== Hs6st1 – Heparan-sulfate 6-O-sulfotransferase 1 in Mus musculus ==

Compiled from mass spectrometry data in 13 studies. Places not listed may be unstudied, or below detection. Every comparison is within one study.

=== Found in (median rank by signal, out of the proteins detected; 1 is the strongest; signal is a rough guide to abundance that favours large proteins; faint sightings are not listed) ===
cerebrospinal fluid  no. 1100 of 2800 (1 study)
podocytes  no. 3200 of 7400 (1 study)
MIN6 cells  no. 4000 of 8300 (1 study)
mast cells  no. 4000 of 6600 (1 study)
thoracic aorta  no. 5200 of 7900 (1 study)
primary neurons  no. 5800 of 9200 (1 study)
embryonic fibroblasts  no. 5900 of 9000 (1 study)
cerebral cortex  no. 5900 of 8600 (1 study)

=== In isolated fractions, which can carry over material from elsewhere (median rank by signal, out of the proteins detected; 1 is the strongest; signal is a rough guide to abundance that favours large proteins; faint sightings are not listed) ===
prostate organoids, culture medium  no. 56 of 310 (1 study)

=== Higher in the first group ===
wild-type C. rodentium-attached cells (6 dpi) vs uninfected, in EpCAM+ colonic epithelial cells sorted from distal colon of C57BL/6 mice: 1.9x (n=3)
CRM12 C. rodentium-attached cells (6 dpi) vs uninfected, in EpCAM+ colonic epithelial cells sorted from distal colon of C57BL/6 mice: 1.9x (n=3)
wild-type Citrobacter rodentium infection vs uninfected, in intestinal epithelial cells isolated from the colon of mice: 1.7x (n=2)

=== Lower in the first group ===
trametinib plus nintedanib (3 days) vs untreated, in secreted proteins in concentrated culture supernatant of mouse 9091 pancreatic cancer cells: 2.3x (n=3)
IL-4 vs untreated, in cultured primary mouse mast cells: 2x (n=4)
IgE and IL-4 vs untreated, in cultured primary mouse mast cells: 1.8x (n=4)
IL-4 and IL-33 vs untreated, in cultured primary mouse mast cells: 1.9x (n=4)
IgE, IL-4 and IL-33 vs untreated, in cultured primary mouse mast cells: 1.7x (n=4)
BB94 vs DMSO, in conditioned medium of cultured pancreatic cancer cells derived from KPCP mouse tumors: 1.7x (n=3)